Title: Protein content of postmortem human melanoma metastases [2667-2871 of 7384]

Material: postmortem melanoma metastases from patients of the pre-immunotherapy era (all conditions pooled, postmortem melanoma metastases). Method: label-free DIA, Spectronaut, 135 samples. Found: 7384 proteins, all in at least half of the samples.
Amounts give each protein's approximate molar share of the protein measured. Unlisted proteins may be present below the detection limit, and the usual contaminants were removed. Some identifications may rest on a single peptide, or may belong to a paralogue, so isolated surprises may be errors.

2667. FAM50A, Protein FAM50A [Q14320] | 51 ppm
2668. ATG4C, Cysteine protease ATG4C [Q96DT6] | 51 ppm
2669. CSTF3, Cleavage stimulation factor subunit 3 [Q12996] | 51 ppm
2670. SPART, Spartin [Q8N0X7] | 51 ppm
2671. SRSF11, Serine/arginine-rich splicing factor 11 [Q05519] | 51 ppm
2672. ZNF326, DBIRD complex subunit ZNF326 [Q5BKZ1] | 51 ppm
2673. LMF2, Lipase maturation factor 2 [Q9BU23] | 51 ppm
2674. UCK2, Uridine-cytidine kinase 2 [Q9BZX2] | 51 ppm
2675. GTPBP4, GTP-binding protein 4 [Q9BZE4] | 51 ppm
2676. ARL3, ADP-ribosylation factor-like protein 3 [P36405] | 51 ppm
2677. MTPAP, Poly(A) RNA polymerase, mitochondrial [Q9NVV4] | 51 ppm
2678. WBP11, WW domain-binding protein 11 [Q9Y2W2] | 51 ppm
2679. GALNT2, Polypeptide N-acetylgalactosaminyltransferase 2 [Q10471] | 51 ppm
2680. ALG1, Chitobiosyldiphosphodolichol beta-mannosyltransferase [Q9BT22] | 51 ppm
2681. CCDC14, Coiled-coil domain-containing protein 14 [Q49A88] | 51 ppm
2682. HIVEP2, Transcription factor HIVEP2 [P31629] | 51 ppm
2683. FCGR2C, Low affinity immunoglobulin gamma Fc region receptor II-c [P31995] | 51 ppm
2684. BCAT2, Branched-chain-amino-acid aminotransferase, mitochondrial [O15382] | 51 ppm
2685. MCM2, DNA replication licensing factor MCM2 [P49736] | 51 ppm
2686. PES1, Pescadillo homolog [O00541] | 51 ppm
2687. HDHD3, Haloacid dehalogenase-like hydrolase domain-containing protein 3 [Q9BSH5] | 51 ppm
2688. EMC7, Endoplasmic reticulum membrane protein complex subunit 7 [Q9NPA0] | 51 ppm
2689. C12orf57, Protein C10 [Q99622] | 51 ppm
2690. CMC2, COX assembly mitochondrial protein 2 homolog [Q9NRP2] | 51 ppm
2691. MFGE8, Lactadherin [Q08431] | 51 ppm
2692. DNAJC9, DnaJ homolog subfamily C member 9 [Q8WXX5] | 51 ppm
2693. HSPA1L, Heat shock 70 kDa protein 1-like [P34931] | 51 ppm
2694. DSP, Desmoplakin [P15924] | 51 ppm
2695. AAAS, Aladin [Q9NRG9] | 51 ppm
2696. THYN1, Thymocyte nuclear protein 1 [Q9P016] | 51 ppm
2697. HECTD4, Probable E3 ubiquitin-protein ligase HECTD4 [Q9Y4D8] | 51 ppm
2698. SLK, STE20-like serine/threonine-protein kinase [Q9H2G2] | 51 ppm
2699. TXLNA, Alpha-taxilin [P40222] | 51 ppm
2700. GLB1L, Beta-galactosidase-1-like protein [Q6UWU2] | 51 ppm
2701. NEK7, Serine/threonine-protein kinase Nek7 [Q8TDX7] | 51 ppm
2702. KRTCAP2, Dolichyl-diphosphooligosaccharide--protein glycosyltransferase subunit KCP2 [Q8N6L1] | 51 ppm
2703. ANKFY1, Rabankyrin-5 [Q9P2R3] | 51 ppm
2704. GPX7, Glutathione peroxidase 7 [Q96SL4] | 51 ppm
2705. MGAT1, Alpha-1,3-mannosyl-glycoprotein 2-beta-N-acetylglucosaminyltransferase [P26572] | 50 ppm
2706. EFHD1, EF-hand domain-containing protein D1 [Q9BUP0] | 50 ppm
2707. PTGR2, Prostaglandin reductase 2 [Q8N8N7] | 50 ppm
2708. CLPX, ATP-dependent clpX-like chaperone, mitochondrial [O76031] | 50 ppm
2709. ITGA6, Integrin alpha-6 [P23229] | 50 ppm
2710. STUB1, E3 ubiquitin-protein ligase CHIP [Q9UNE7] | 50 ppm
2711. RBM10, RNA-binding protein 10 [P98175] | 50 ppm
2712. LTBP4, Latent-transforming growth factor beta-binding protein 4 [Q8N2S1] | 50 ppm
2713. SH3KBP1, SH3 domain-containing kinase-binding protein 1 [Q96B97] | 50 ppm
2714. LZTFL1, Leucine zipper transcription factor-like protein 1 [Q9NQ48] | 50 ppm
2715. CHP1, Calcineurin B homologous protein 1 [Q99653] | 50 ppm
2716. SRPK2, SRSF protein kinase 2 [P78362] | 50 ppm
2717. PSMD14, 26S proteasome non-ATPase regulatory subunit 14 [O00487] | 50 ppm
2718. FHL3, Four and a half LIM domains protein 3 [Q13643] | 50 ppm
2719. ATP6V1D, V-type proton ATPase subunit D [Q9Y5K8] | 50 ppm
2720. ARHGEF12, Rho guanine nucleotide exchange factor 12 [Q9NZN5] | 50 ppm
2721. ARHGEF7, Rho guanine nucleotide exchange factor 7 [Q14155] | 50 ppm
2722. PDE2A, cGMP-dependent 3',5'-cyclic phosphodiesterase [O00408] | 50 ppm
2723. SPTB, Spectrin beta chain, erythrocytic [P11277] | 50 ppm
2724. PXN, Paxillin [P49023] | 50 ppm
2725. HABP2, Factor VII-activating protease [Q14520] | 50 ppm
2726. DNAJC2, DnaJ homolog subfamily C member 2 [Q99543] | 50 ppm
2727. C1R, Complement C1r subcomponent [P00736] | 50 ppm
2728. FABP3, Fatty acid-binding protein, heart [P05413] | 50 ppm
2729. PTGFRN, Prostaglandin F2 receptor negative regulator [Q9P2B2] | 50 ppm
2730. SPTA1, Spectrin alpha chain, erythrocytic 1 [P02549] | 50 ppm
2731. WASF2, Actin-binding protein WASF2 [Q9Y6W5] | 50 ppm
2732. BAIAP2, BAR/IMD domain-containing adapter protein 2 [Q9UQB8] | 50 ppm
2733. DNAJB6, DnaJ homolog subfamily B member 6 [O75190] | 50 ppm
2734. TBXAS1, Thromboxane-A synthase [P24557] | 50 ppm
2735. UNC45A, Protein unc-45 homolog A [Q9H3U1] | 50 ppm
2736. FKBP7, Peptidyl-prolyl cis-trans isomerase FKBP7 [Q9Y680] | 50 ppm
2737. AP1S1, AP-1 complex subunit sigma-1A [P61966] | 50 ppm
2738. NHERF2, Na(+)/H(+) exchange regulatory cofactor NHE-RF2 [Q15599] | 50 ppm
2739. LNPK, Endoplasmic reticulum junction formation protein lunapark [Q9C0E8] | 50 ppm
2740. TOMM6, Mitochondrial import receptor subunit TOM6 homolog [Q96B49] | 50 ppm
2741. RRP9, U3 small nucleolar RNA-interacting protein 2 [O43818] | 50 ppm
2742. ADD3, Gamma-adducin [Q9UEY8] | 50 ppm
2743. HSPA12A, Heat shock 70 kDa protein 12A [O43301] | 50 ppm
2744. NCKAP1L, Nck-associated protein 1-like [P55160] | 50 ppm
2745. UMPS, Uridine 5'-monophosphate synthase [P11172] | 50 ppm
2746. CCAR1, Cell division cycle and apoptosis regulator protein 1 [Q8IX12] | 50 ppm
2747. STIM1, Stromal interaction molecule 1 [Q13586] | 50 ppm
2748. TUBAL3, Tubulin alpha chain-like 3 [A6NHL2] | 50 ppm
2749. SORBS3, Vinexin [O60504] | 50 ppm
2750. FADD, FAS-associated death domain protein [Q13158] | 49 ppm
2751. LIN7C, Protein lin-7 homolog C [Q9NUP9] | 49 ppm
2752. PDS5A, Sister chromatid cohesion protein PDS5 homolog A [Q29RF7] | 49 ppm
2753. CKM, Creatine kinase M-type [P06732] | 49 ppm
2754. TMEM106B, Transmembrane protein 106B [Q9NUM4] | 49 ppm
2755. SRRM1, Serine/arginine repetitive matrix protein 1 [Q8IYB3] | 49 ppm
2756. CD36, Platelet glycoprotein 4 [P16671] | 49 ppm
2757. MRPS28, Small ribosomal subunit protein bS1m [Q9Y2Q9] | 49 ppm
2758. TM9SF1, Transmembrane 9 superfamily member 1 [O15321] | 49 ppm
2759. FBXO22, F-box only protein 22 [Q8NEZ5] | 49 ppm
2760. NDUFB9, NADH dehydrogenase [ubiquinone] 1 beta subcomplex subunit 9 [Q9Y6M9] | 49 ppm
2761. SMU1, WD40 repeat-containing protein SMU1 [Q2TAY7] | 49 ppm
2762. COL15A1, Collagen alpha-1(XV) chain [P39059] | 49 ppm
2763. MAN1A2, Mannosyl-oligosaccharide 1,2-alpha-mannosidase IB [O60476] | 49 ppm
2764. RBM12, RNA-binding protein 12 [Q9NTZ6] | 49 ppm
2765. TMEM11, Transmembrane protein 11, mitochondrial [P17152] | 49 ppm
2766. GOLGA3, Golgin subfamily A member 3 [Q08378] | 49 ppm
2767. TBRG4, FAST kinase domain-containing protein 4 [Q969Z0] | 49 ppm
2768. CD2AP, CD2-associated protein [Q9Y5K6] | 49 ppm
2769. SMAD2, Mothers against decapentaplegic homolog 2 [Q15796] | 49 ppm
2770. LAGE3, EKC/KEOPS complex subunit LAGE3 [Q14657] | 49 ppm
2771. CHMP3, Charged multivesicular body protein 3 [Q9Y3E7] | 49 ppm
2772. MYCBP, c-Myc-binding protein [Q99417] | 49 ppm
2773. DNAJC11, DnaJ homolog subfamily C member 11 [Q9NVH1] | 49 ppm
2774. ERMP1, Endoplasmic reticulum metallopeptidase 1 [Q7Z2K6] | 49 ppm
2775. SLC30A9, Proton-coupled zinc antiporter SLC30A9, mitochondrial [Q6PML9] | 49 ppm
2776. FAM114A2, Protein FAM114A2 [Q9NRY5] | 49 ppm
2777. RAB22A, Ras-related protein Rab-22A [Q9UL26] | 49 ppm
2778. RAD50, DNA repair protein RAD50 [Q92878] | 49 ppm
2779. AIDA, Axin interactor, dorsalization-associated protein [Q96BJ3] | 49 ppm
2780. UFL1, E3 UFM1-protein ligase 1 [O94874] | 49 ppm
2781. LAMTOR4, Ragulator complex protein LAMTOR4 [Q0VGL1] | 49 ppm
2782. PPFIBP1, Liprin-beta-1 [Q86W92] | 49 ppm
2783. LGMN, Legumain [Q99538] | 49 ppm
2784. MB, Myoglobin [P02144] | 49 ppm
2785. NEK9, Serine/threonine-protein kinase Nek9 [Q8TD19] | 49 ppm
2786. APPL1, DCC-interacting protein 13-alpha [Q9UKG1] | 49 ppm
2787. PLIN2, Perilipin-2 [Q99541] | 49 ppm
2788. HDHD5, Haloacid dehalogenase-like hydrolase domain-containing 5 [Q9BXW7] | 49 ppm
2789. ELMOD2, ELMO domain-containing protein 2 [Q8IZ81] | 49 ppm
2790. PRKAA1, 5'-AMP-activated protein kinase catalytic subunit alpha-1 [Q13131] | 49 ppm
2791. ERAP1, Endoplasmic reticulum aminopeptidase 1 [Q9NZ08] | 49 ppm
2792. RAB29, Ras-related protein Rab-7L1 [O14966] | 49 ppm
2793. AKT1, RAC-alpha serine/threonine-protein kinase [P31749] | 49 ppm
2794. POLR1D, DNA-directed RNA polymerases I and III subunit RPAC2 [P0DPB6] | 49 ppm
2795. AHCYL1, S-adenosylhomocysteine hydrolase-like protein 1 [O43865] | 49 ppm
2796. FUCA1, Tissue alpha-L-fucosidase [P04066] | 49 ppm
2797. NME3, Nucleoside diphosphate kinase 3 [Q13232] | 49 ppm
2798. STK4, Serine/threonine-protein kinase 4 [Q13043] | 49 ppm
2799. ARSA, Arylsulfatase A [P15289] | 48 ppm
2800. BTF3, Transcription factor BTF3 [P20290] | 48 ppm
2801. TKFC, Triokinase/FMN cyclase [Q3LXA3] | 48 ppm
2802. MRPL46, Large ribosomal subunit protein mL46 [Q9H2W6] | 48 ppm
2803. LPCAT2, Lysophosphatidylcholine acyltransferase 2 [Q7L5N7] | 48 ppm
2804. PDLIM7, PDZ and LIM domain protein 7 [Q9NR12] | 48 ppm
2805. HIKESHI, Protein Hikeshi [Q53FT3] | 48 ppm
2806. ELOVL1, Very long chain fatty acid elongase 1 [Q9BW60] | 48 ppm
2807. RFC2, Replication factor C subunit 2 [P35250] | 48 ppm
2808. ARHGAP17, Rho GTPase-activating protein 17 [Q68EM7] | 48 ppm
2809. COPS7A, COP9 signalosome complex subunit 7a [Q9UBW8] | 48 ppm
2810. GMDS, GDP-mannose 4,6 dehydratase [O60547] | 48 ppm
2811. DCTN6, Dynactin subunit 6 [O00399] | 48 ppm
2812. TOMM5, Mitochondrial import receptor subunit TOM5 homolog [Q8N4H5] | 48 ppm
2813. TMEM192, Transmembrane protein 192 [Q8IY95] | 48 ppm
2814. ASF1A, Histone chaperone ASF1A [Q9Y294] | 48 ppm
2815. MRPS7, Small ribosomal subunit protein uS7m [Q9Y2R9] | 48 ppm
2816. MMUT, Methylmalonyl-CoA mutase, mitochondrial [P22033] | 48 ppm
2817. WDR76, WD repeat-containing protein 76 [Q9H967] | 48 ppm
2818. EXOC4, Exocyst complex component 4 [Q96A65] | 48 ppm
2819. TJP1, Tight junction protein 1 [Q07157] | 48 ppm
2820. TACO1, Translational activator of cytochrome c oxidase 1 [Q9BSH4] | 48 ppm
2821. FNTA, Protein farnesyltransferase/geranylgeranyltransferase type-1 subunit alpha [P49354] | 48 ppm
2822. PYCR3, Pyrroline-5-carboxylate reductase 3 [Q53H96] | 48 ppm
2823. DDB2, DNA damage-binding protein 2 [Q92466] | 48 ppm
2824. PARVB, Beta-parvin [Q9HBI1] | 48 ppm
2825. ZFR, Zinc finger RNA-binding protein [Q96KR1] | 48 ppm
2826. HPGD, 15-hydroxyprostaglandin dehydrogenase [NAD(+)] [P15428] | 48 ppm
2827. ACOX1, Peroxisomal acyl-coenzyme A oxidase 1 [Q15067] | 48 ppm
2828. CRTAP, Cartilage-associated protein [O75718] | 48 ppm
2829. PWP1, Periodic tryptophan protein 1 homolog [Q13610] | 48 ppm
2830. MFSD10, Major facilitator superfamily domain-containing protein 10 [Q14728] | 48 ppm
2831. NELFA, Negative elongation factor A [Q9H3P2] | 48 ppm
2832. NCOA5, Nuclear receptor coactivator 5 [Q9HCD5] | 48 ppm
2833. DIS3, Exosome complex exonuclease RRP44 [Q9Y2L1] | 48 ppm
2834. NIP7, 60S ribosome subunit biogenesis protein NIP7 homolog [Q9Y221] | 48 ppm
2835. P4HA2, Prolyl 4-hydroxylase subunit alpha-2 [O15460] | 48 ppm
2836. SEPTIN10, Septin-10 [Q9P0V9] | 48 ppm
2837. PLGRKT, Plasminogen receptor (KT) [Q9HBL7] | 48 ppm
2838. PCIF1, mRNA (2'-O-methyladenosine-N(6)-)-methyltransferase [Q9H4Z3] | 48 ppm
2839. PTRH2, Peptidyl-tRNA hydrolase 2, mitochondrial [Q9Y3E5] | 48 ppm
2840. FTO, Alpha-ketoglutarate-dependent dioxygenase FTO [Q9C0B1] | 48 ppm
2841. LACTB, Serine beta-lactamase-like protein LACTB, mitochondrial [P83111] | 48 ppm
2842. VASP, Vasodilator-stimulated phosphoprotein [P50552] | 48 ppm
2843. ACTN2, Alpha-actinin-2 [P35609] | 48 ppm
2844. AK4, Adenylate kinase 4, mitochondrial [P27144] | 48 ppm
2845. TRIP6, Thyroid receptor-interacting protein 6 [Q15654] | 48 ppm
2846. THTPA, Thiamine-triphosphatase [Q9BU02] | 48 ppm
2847. EXOSC9, Exosome complex component RRP45 [Q06265] | 48 ppm
2848. RAVER1, Ribonucleoprotein PTB-binding 1 [Q8IY67] | 48 ppm
2849. DNAJC7, DnaJ homolog subfamily C member 7 [Q99615] | 48 ppm
2850. PREP, Prolyl endopeptidase [P48147] | 48 ppm
2851. ACIN1, Apoptotic chromatin condensation inducer in the nucleus [Q9UKV3] | 48 ppm
2852. TATDN1, Deoxyribonuclease TATDN1 [Q6P1N9] | 47 ppm
2853. GEMIN5, Gem-associated protein 5 [Q8TEQ6] | 47 ppm
2854. EEF1A2, Elongation factor 1-alpha 2 [Q05639] | 47 ppm
2855. ADPGK, ADP-dependent glucokinase [Q9BRR6] | 47 ppm
2856. LMTK2, Serine/threonine-protein kinase LMTK2 [Q8IWU2] | 47 ppm
2857. RAB3D, Ras-related protein Rab-3D [O95716] | 47 ppm
2858. TMEM230, Transmembrane protein 230 [Q96A57] | 47 ppm
2859. MCCC2, Methylcrotonoyl-CoA carboxylase beta chain, mitochondrial [Q9HCC0] | 47 ppm
2860. DR1, Protein Dr1 [Q01658] | 47 ppm
2861. ARMC1, Armadillo repeat-containing protein 1 [Q9NVT9] | 47 ppm
2862. PCDHB2, Protocadherin beta-2 [Q9Y5E7] | 47 ppm
2863. RMDN3, Regulator of microtubule dynamics protein 3 [Q96TC7] | 47 ppm
2864. SGTB, Small glutamine-rich tetratricopeptide repeat-containing protein beta [Q96EQ0] | 47 ppm
2865. ISG15, Ubiquitin-like protein ISG15 [P05161] | 47 ppm
2866. XPO5, Exportin-5 [Q9HAV4] | 47 ppm
2867. SMARCE1, SWI/SNF-related matrix-associated actin-dependent regulator of chromatin subfamily E member 1 [Q969G3] | 47 ppm
2868. ENDOD1, Endonuclease domain-containing 1 protein [O94919] | 47 ppm
2869. CARS1, Cysteine--tRNA ligase, cytoplasmic [P49589] | 47 ppm
2870. FAM177A1, Protein FAM177A1 [Q8N128] | 47 ppm
2871. SMTN, Smoothelin [P53814] | 47 ppm